Dcaf6, DDB1- and CUL4-associated factor 6 in Mus musculus [Q9DC22]

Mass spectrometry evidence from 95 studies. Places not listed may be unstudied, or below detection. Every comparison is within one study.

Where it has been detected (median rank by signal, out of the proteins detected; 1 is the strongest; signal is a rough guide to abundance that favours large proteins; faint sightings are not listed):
  quadriceps muscle	#900 of 4700 (2 studies, 840 to 960)
  muscle	#1100 of 3500 (1 study)
  gastrocnemius muscle	#1500 of 3800 (4 studies, 1400 to 2000)
  triceps brachii muscle	#1200 of 2000 (1 study)
  reticulocytes	#1200 of 1900 (1 study)
  heart left ventricle	#2000 of 4700 (2 studies, 1700 to 2300)
  skeletal muscle	#1800 of 3800 (9 studies, middle half 1700 to 2200)
  diaphragm	#2400 of 6100 (1 study)
  round spermatids	#2500 of 7000 (1 study)
  rectus femoris muscle	#1600 of 2700 (1 study)
  soleus muscle	#2300 of 5000 (3 studies, 2000 to 3100)
  tibialis anterior muscle	#1800 of 3000 (1 study)
  spermatocytes	#3000 of 7000 (1 study)
  IMG microglial cells	#3100 of 7300 (1 study)
  full-grown oocytes	#2400 of 4200 (1 study)
  heart	#2900 of 5700 (6 studies, 2100 to 3800)
  left ventricle	#2700 of 4900 (3 studies, 2500 to 3300)
  right ventricle	#2700 of 4900 (2 studies, 2600 to 2800)
  forebrain excitatory neurons	#2700 of 4700 (1 study)
  oocytes	#2400 of 3700 (3 studies, 2200 to 3400)
  brain	#3200 of 6100 (7 studies, 700 to 4200)
  MII oocytes	#3100 of 5200 (2 studies, 2600 to 3600)
  late 1-cell embryo	#3100 of 5200 (2 studies, 2900 to 3300)
  mini-oocytes	#3400 of 6000 (1 study)
  testis	#4000 of 8400 (5 studies, 3200 to 4800)
  MH22a cells	#3600 of 6300 (1 study)
  cortical neurons	#4200 of 8600 (1 study)
  nucleus accumbens	#3400 of 5400 (1 study)
  liver	#4200 of 8300 (4 studies, 3100 to 6500)
  left atrium	#3400 of 5300 (2 studies, 3100 to 3600)
  cerebellum	#3800 of 6900 (1 study)
  right atrium	#3500 of 5500 (2 studies, 3400 to 3500)
  striatum	#4000 of 7000 (2 studies, 2800 to 5200)
  cerebral cortex	#4000 of 6900 (4 studies, 3500 to 4400)
  primary neurons	#4600 of 9200 (1 study)
  NIH-3T3 cells	#3700 of 5700 (1 study)
  spermatogonia	#4300 of 7300 (1 study)
  hippocampus	#4400 of 7300 (7 studies, 3200 to 4800)
  mast cells	#4200 of 6600 (1 study)
  retina	#4400 of 7300 (1 study)
  embryonic fibroblasts	#5100 of 9000 (1 study)
  prefrontal cortex	#4400 of 6400 (1 study)
  cortical astrocytes	#4500 of 6500 (1 study)
  kidney	#5300 of 8600 (2 studies, 4200 to 6400)
  fibroblasts	#5100 of 7900 (1 study)
  thalamus	#5400 of 8800 (1 study)
  brown adipose tissue	#5200 of 7900 (1 study)
  hippocampal neurons	#5200 of 8000 (1 study)
  podocytes	#5100 of 7400 (1 study)
  bone marrow-derived macrophages	#5200 of 7800 (1 study)
  subcutaneous adipose tissue	#5600 of 8700 (1 study)
  visceral adipose tissue	#5700 of 8700 (1 study)
  glomeruli	#6100 of 9700 (1 study)
  hepatoma cells	#5800 of 8600 (1 study)
  lung	#6200 of 9400 (2 studies, 6000 to 6300)

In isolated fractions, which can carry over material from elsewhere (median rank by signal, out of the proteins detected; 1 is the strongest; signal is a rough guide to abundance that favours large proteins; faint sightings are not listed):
  heart left ventricle, soluble fraction	#1400 of 5500 (1 study)
  gastrocnemius muscle, soluble fraction	#1300 of 4300 (1 study)
  cerebral cortex, cytosol	#2100 of 8200 (1 study)
  hippocampus, cytosol	#2200 of 7800 (1 study)

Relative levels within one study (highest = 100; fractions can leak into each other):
  skeletal muscle 100, heart 34, brain 18, subcutaneous white adipose tissue 16, down to large intestine 12

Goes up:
  Lrrc58 siRNA B vs scramble siRNA, in primary hepatocytes isolated from mouse liver, cultured: 2× (n=5)
  postnatal day 5 vs day 2, in oocytes isolated from mouse ovaries: 2.9× (n=6)

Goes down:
  voluntary wheel running vs sedentary, female mice at ZT4, in biceps femoris muscle of young mice: 1.5× (n=3)
  COX10 knockout vs wild type, in gastrocnemius muscle of adult male mice: 1.7× (n=3)
  heterozygous Chchd10 mutant knock-in vs wild type, in heart tissue of mice: 1.5× (n=4)
  6-AN/Cys@ZIF-8 (24 h) vs untreated, in mouse Hepa1-6 hepatoma cells: 2.2× (n=4)
  late 2-cell embryo vs late 1-cell embryo, in mouse oocytes and preimplantation embryos: 6× (n=3)
  IgE and IL-4 vs untreated, in cultured primary mouse mast cells: 1.6× (n=4)
  IL-4 and IL-33 vs untreated, in cultured primary mouse mast cells: 1.5× (n=4)
  IgE, IL-4 and IL-33 vs untreated, in cultured primary mouse mast cells: 1.5× (n=4)
  4F mini-oocytes (day 21) vs in vivo fully grown oocytes, in oocyte-like cells (mini-oocytes) induced in culture from mouse embryonic stem cells vs fully grown oocytes collected from ovaries of mice: 1.7× (n=3)
  Maea conditional knockout (Vav1-Cre) vs wild type, in sorted blood reticulocytes of mice: 1.5× (n=2)
  early pachytene vs zygotene spermatocytes, in sorted male germ cells from mouse testis: 1.8× (n=3)
  Mov10l1 conditional knockout vs littermate control, in testes of adult mice: 1.9× (n=5)

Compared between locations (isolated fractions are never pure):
  kidney vs brain, in Mus musculus: 1.7× lower (n=2)
  left atrium vs left ventricle, in heart tissue of mice: 1.9× lower (n=3)
  liver vs brain, in Mus musculus: 1.7× lower (n=2)
  right atrium vs right ventricle, in heart tissue of mice: 1.7× lower (n=3)

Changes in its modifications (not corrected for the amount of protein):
  S336 phosphorylation (Q9DC22): BCNU and auranofin (2 h) vs untreated, both without insulin, in 3T3-L1 adipocytes differentiated in culture from fibroblasts: 1.6× higher (n=4)
  S336 phosphorylation (Q9DC22): insulin stimulation vs no insulin, both untreated, in 3T3-L1 adipocytes differentiated in culture from fibroblasts: 1.9× higher (n=4)
  S336 phosphorylation (Q9DC22): insulin (100 nM, 10 min) vs no insulin, in control cells, in mouse 3T3-L1 adipocytes differentiated in culture: 3× higher (n=6)
  S336 phosphorylation (Q9DC22): insulin (100 nM, 10 min) vs no insulin, in dexamethasone-treated cells, in mouse 3T3-L1 adipocytes differentiated in culture: 3.2× higher (n=4)
  S336 phosphorylation (Q9DC22): insulin (100 nM, 10 min) vs no insulin, in MPQ-treated cells, in mouse 3T3-L1 adipocytes differentiated in culture: 3× higher (n=4)
  S336 phosphorylation (Q9DC22): insulin (100 nM, 10 min) vs no insulin, in antimycin A-treated cells, in mouse 3T3-L1 adipocytes differentiated in culture: 2× higher (n=4); this study has 2 more such comparisons
  S336 phosphorylation (UID21262): 0.1 Gy X-rays vs unirradiated, 0.5 h after irradiation, in mouse IB10 embryonic stem cells: 81× higher (n=6)
  S336 phosphorylation (UID21262): 1 Gy X-rays vs unirradiated, 0.5 h after irradiation, in mouse IB10 embryonic stem cells: 100× higher (n=6)
  S673 phosphorylation (Q9DC22): EPO vs untreated, wild-type JAK2, in mouse Ba/F3 pro-B cells expressing JAK2: 2.5× lower (n=4)
  S673 phosphorylation (Q9DC22): ruxolitinib and EPO vs EPO alone, wild-type JAK2, in mouse Ba/F3 pro-B cells expressing JAK2: 2.4× higher (n=4)
  S673 phosphorylation (Q9DC22): 72 h of epiblast-like cell induction vs untreated, in mouse embryonic stem cells (E14TG2a) differentiated towards epiblast-like cells: 2.9× lower (n=4)
  S863 and/or S866 phosphorylation (Q9DC22): day 3 vs day 1 after plating, Erk1 R84H, in mouse NIH3T3 cell clones stably expressing human Erk1: 2× higher (n=3)
  T670 phosphorylation (Q9DC22): EPO vs untreated, wild-type JAK2, in mouse Ba/F3 pro-B cells expressing JAK2: 2.5× lower (n=4)
  T670 phosphorylation (Q9DC22): ruxolitinib and EPO vs EPO alone, wild-type JAK2, in mouse Ba/F3 pro-B cells expressing JAK2: 2.4× higher (n=4)
  T670 phosphorylation (Q9DC22): 72 h of epiblast-like cell induction vs untreated, in mouse embryonic stem cells (E14TG2a) differentiated towards epiblast-like cells: 2.7× lower (n=4)
  T670 and/or S673 phosphorylation (Q9DC22): Ybx1 shRNA knockdown vs non-targeting shRNA, in mouse Ba/F3 pro-B cells expressing JAK2 V617F: 1.7× higher (n=4)